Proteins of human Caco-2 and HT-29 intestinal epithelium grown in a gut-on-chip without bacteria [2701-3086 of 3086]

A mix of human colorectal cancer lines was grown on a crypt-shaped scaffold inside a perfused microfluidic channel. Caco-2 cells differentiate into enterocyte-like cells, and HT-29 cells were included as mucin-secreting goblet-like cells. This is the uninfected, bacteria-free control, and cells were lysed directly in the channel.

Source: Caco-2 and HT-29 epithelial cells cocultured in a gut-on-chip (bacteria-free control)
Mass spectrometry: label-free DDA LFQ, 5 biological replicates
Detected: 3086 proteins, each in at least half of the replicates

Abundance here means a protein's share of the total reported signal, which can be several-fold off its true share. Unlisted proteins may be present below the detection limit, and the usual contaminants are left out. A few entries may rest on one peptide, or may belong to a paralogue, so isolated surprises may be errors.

gene	amount (ppm)	seen in
SLC7A1	18	4/5
RRP7A	18	4/5
CYP1A1	18	3/5
NSUN5	18	5/5
MRPS10	18	4/5
RAB3GAP1	18	5/5
FABP3	18	4/5
ASCC2	18	4/5
PPP1CC	18	3/5
SRI	17	4/5
EPS8L3	17	3/5
FCGRT	17	4/5
SLC4A1AP	17	4/5
ABCC3	17	3/5
SH3KBP1	17	3/5
HARS2	17	5/5
EXOC4	17	4/5
ANXA10	17	3/5
CBR4	17	4/5
STK39	17	5/5
PFDN1	17	4/5
RETREG3	17	4/5
RDH13	17	5/5
HIF1AN	17	3/5
SPG21	17	4/5
PRPSAP1	17	3/5
STX5	17	3/5
FUCA1	17	5/5
RHOT1	17	5/5
COMMD2	17	4/5
UFSP2	17	4/5
SCYL2	17	3/5
RPL39P5	17	4/5
SMAD5	17	3/5
GTPBP10	17	5/5
CFAP20	17	4/5
HIKESHI	17	5/5
SUMO1	17	5/5
FOXRED1	17	3/5
ALG5	17	3/5
KRAS	17	4/5
C2orf49	17	4/5
DUSP12	17	5/5
NGDN	17	4/5
PPP4R1	16	4/5
LUC7L	16	5/5
FAF1	16	3/5
SCYL1	16	3/5
ADRM1	16	4/5
NMT2	16	4/5
POLR1E	16	5/5
LANCL1	16	3/5
TMEM38B	16	4/5
QRICH1	16	5/5
SMYD5	16	3/5
ZC3HAV1L	16	5/5
GADD45GIP1	16	3/5
TAF15	16	3/5
STAP2	16	4/5
ADA	16	4/5
CDK12	16	3/5
HS2ST1	16	5/5
MMAB	16	5/5
UTP25	16	3/5
NDC1	16	5/5
CHAMP1	16	5/5
MAGT1	16	5/5
WAPL	16	5/5
CLTA	16	5/5
ELMOD2	16	4/5
CDC123	16	4/5
COG4	16	3/5
ATPAF1	16	5/5
SRA1	16	5/5
WFS1	16	4/5
MRPS14	16	5/5
GOLM1	16	4/5
FASTKD5	16	4/5
TBC1D15	16	5/5
NDUFA6	16	4/5
PLK1	16	3/5
GCNT3	16	3/5
NUMB	16	4/5
RAP2C	16	5/5
COL1A1	16	5/5
BRD3	15	4/5
NMD3	15	3/5
PRP4K	15	4/5
UPF2	15	4/5
MAGOH	15	4/5
SELENOI	15	3/5
GSDMD	15	3/5
QTRT2	15	3/5
LEMD2	15	4/5
SEC61B	15	5/5
TBCB	15	5/5
MRPL20	15	4/5
PDCL3	15	3/5
RANBP3	15	5/5
FAM136A	15	4/5
DNAJC19	15	5/5
COQ5	15	3/5
HTATSF1	15	3/5
NFU1	15	5/5
OCIAD2	15	3/5
EEFSEC	15	5/5
PMM2	15	4/5
TRAPPC4	15	4/5
GSDME	15	3/5
SDCBP	15	3/5
RDH10	15	4/5
PIGK	15	3/5
TMEM120A	15	3/5
CNOT3	15	4/5
PTPRK	15	4/5
RNF214	15	4/5
B2M	15	5/5
CHRAC1	15	3/5
HDDC3	14	4/5
TMED7	14	4/5
LARP7	14	3/5
MARK2	14	4/5
KIF2C	14	4/5
PRPF3	14	4/5
HACD2	14	4/5
ORC5	14	4/5
FN3KRP	14	3/5
PELO	14	3/5
WASF2	14	3/5
RBM7	14	3/5
POLD3	14	4/5
LRRC40	14	3/5
PAWR	14	4/5
GPX4	14	3/5
SNTB2	14	3/5
CHP1	14	4/5
ELOVL1	14	3/5
CEP43	14	5/5
GNB1L	14	4/5
CCDC124	14	4/5
EXOC5	14	5/5
PRSS8	14	3/5
EPN1	14	4/5
GALNS	14	3/5
PRPS1	14	5/5
COG2	14	4/5
GALNT6	14	3/5
RBM42	14	4/5
EXOSC7	13	5/5
CCNY	13	3/5
LDAH	13	5/5
ARL15	13	4/5
RABGAP1	13	4/5
MLYCD	13	3/5
NHERF2	13	3/5
ATG4B	13	3/5
NHEJ1	13	3/5
HELLS	13	5/5
NEU1	13	4/5
GRK2	13	4/5
WRNIP1	13	3/5
PLEKHG3	13	3/5
HDDC2	13	3/5
TPPP	13	3/5
MRPS24	13	3/5
KIN	13	5/5
USP24	13	4/5
STXBP3	13	4/5
STAT6	13	4/5
SUZ12	13	4/5
CDK7	13	3/5
TRAPPC3	13	3/5
PTPN6	13	3/5
RPS27	12	4/5
MPDU1	12	3/5
NFKB1	12	3/5
ABR	12	3/5
SGTA	12	3/5
TMEM165	12	3/5
PPP2R5A	12	3/5
RABAC1	12	3/5
NUDCD3	12	3/5
SNF8	12	3/5
PTPMT1	12	4/5
DHX8	12	5/5
SHOC2	12	5/5
FBXO22	12	5/5
TPD52L1	12	3/5
ZMYM3	12	5/5
ABLIM1	12	3/5
DBT	12	3/5
CD81	12	3/5
HAX1	12	5/5
PPM1H	12	3/5
MICOS13	12	3/5
ELP1	12	3/5
CLDN1	12	3/5
TFB2M	12	4/5
PHYHIPL	12	4/5
HGH1	12	5/5
MOB4	12	3/5
RBM12B	11	4/5
FUT8	11	3/5
MAD1L1	11	3/5
UTP11	11	3/5
TMEM87A	11	3/5
ANXA9	11	3/5
LIN7C	11	5/5
PCNP	11	5/5
TXLNA	11	4/5
CDCA8	11	3/5
MPZL2	11	3/5
ERAL1	11	3/5
RRAS2	11	3/5
PYCARD	11	3/5
USH1C	11	5/5
PPFIBP2	11	3/5
ZNF638	11	3/5
SLTM	11	3/5
NECTIN2	11	3/5
MRPS6	11	3/5
RFC3	11	5/5
DCTD	11	3/5
TIMM29	11	3/5
NBN	11	3/5
SIGIRR	11	3/5
SLC27A4	11	3/5
EPB41	11	3/5
USP47	11	3/5
RNASET2	11	3/5
RRP1	11	3/5
EMC3	11	3/5
WDR11	11	3/5
NPTN	11	4/5
AKAP8	10	3/5
ST3GAL1	10	3/5
PLEKHA7	10	5/5
WIPF2	10	4/5
GALC	10	4/5
ENAH	10	3/5
NDUFB3	10	3/5
DOLPP1	10	3/5
NDUFS5	10	3/5
ADISSP	10	3/5
PXMP4	10	3/5
CD63	10	3/5
STK38L	10	3/5
GOSR2	9.9	4/5
RPS6KA4	9.9	3/5
TOR1AIP2	9.9	4/5
SIRT5	9.9	5/5
KCTD12	9.8	3/5
SLCO2B1	9.8	3/5
PSMG2	9.8	5/5
RPP40	9.8	4/5
MACF1	9.8	3/5
GOLT1B	9.8	3/5
TERF2IP	9.7	3/5
KIAA1671	9.7	3/5
PRMT3	9.6	3/5
MRPS28	9.6	3/5
EXOC2	9.6	3/5
FDX1	9.5	4/5
SPAG7	9.5	3/5
HSD17B8	9.5	3/5
PARP4	9.5	3/5
YTHDC1	9.5	3/5
LANCL2	9.4	4/5
VPS33A	9.4	5/5
SOWAHC	9.4	3/5
ALG1	9.4	4/5
DOHH	9.3	3/5
IFI35	9.3	3/5
PARD3	9.2	4/5
NADSYN1	9.2	3/5
ZC3H14	9.1	5/5
COPS7B	9.1	4/5
PAK1IP1	9.1	3/5
TFIP11	9.1	3/5
MRPS18B	9	3/5
METTL1	9	3/5
ARIH1	8.9	4/5
SUN2	8.9	3/5
REPS1	8.9	3/5
SDAD1	8.9	3/5
PLBD2	8.8	3/5
MET	8.8	3/5
NAXD	8.8	4/5
SMPD4	8.7	4/5
DYNLL2	8.7	4/5
SCAMP1	8.4	3/5
LSM6	8.3	4/5
CWC15	8.3	3/5
SCPEP1	8.3	3/5
ATP6V1D	8.2	3/5
NECAP1	8.2	3/5
THOC7	8.2	3/5
WDR70	8.2	4/5
UTP3	8.2	3/5
STX12	8.2	3/5
GMPPB	8.2	3/5
RIOX2	8.1	4/5
SKP2	8.1	3/5
PPP1R13L	8.1	3/5
LYRM7	8	4/5
CYP2S1	8	3/5
PHF14	8	3/5
DDX24	8	4/5
RBM19	7.8	3/5
KIAA2013	7.6	3/5
OTUD6B	7.6	3/5
MRPL27	7.6	4/5
PLA2G4A	7.6	3/5
DLG3	7.6	3/5
ABCB7	7.5	3/5
HDHD2	7.5	4/5
C17orf75	7.4	4/5
AKAP1	7.4	3/5
YY1	7.3	5/5
FIS1	7.3	3/5
MZT2B	7.2	3/5
DENR	7.2	3/5
TUBGCP3	7.2	3/5
RNF114	7.1	3/5
DNAJB12	7.1	5/5
TACC2	7	3/5
CDX2	6.9	4/5
COMMD9	6.9	3/5
YTHDF2	6.8	3/5
CALD1	6.7	3/5
GOPC	6.6	4/5
EPS15	6.6	3/5
HMCES	6.5	3/5
TPMT	6.5	3/5
ZC3H4	6.5	3/5
TMEM41B	6.5	5/5
MRPL18	6.5	5/5
NCBP2	6.4	3/5
ALG8	6.3	3/5
ATPAF2	6.1	3/5
MAP1S	6.1	5/5
ICMT	6	3/5
EPHA2	6	3/5
NDUFAF4	5.9	3/5
INTS14	5.9	3/5
BLOC1S3	5.8	3/5
LARP4	5.8	3/5
PHF6	5.6	3/5
COG3	5.6	3/5
TUBB4A	5.6	3/5
SLX9	5.4	3/5
LAMB3	5.3	3/5
MRGBP	5.3	3/5
DCK	5.2	3/5
TXNDC9	5.2	3/5
RDH14	5.2	3/5
ELOVL7	5.1	3/5
PSMD9	5.1	4/5
RTF2	4.7	4/5
COG7	4.6	3/5
CDK9	4.6	3/5
PANK4	4.5	3/5
CUSTOS	4.5	3/5
UFC1	4.4	3/5
ASPSCR1	4.4	3/5
PYCR3	4.3	4/5
MPG	4.1	3/5
DCTN3	4.1	3/5
COG5	4.1	3/5
AHCYL1	4	3/5
CYBC1	3.9	3/5
SYNGR2	3.9	4/5
PEF1	3.8	3/5
SF3B5	3.8	3/5
PXN	3.6	3/5
NEDD4	2.9	3/5
TRIM29	2.9	3/5
RPL36AL	2.7	4/5
VAMP8	2.6	3/5
DIP2B	2.5	3/5
C2orf72	2.2	3/5
NDUFA7	2.2	3/5
SLC35B2	2.1	3/5
CYBA	2	4/5
CMSS1	1.9	3/5
COL1A2	1.2	4/5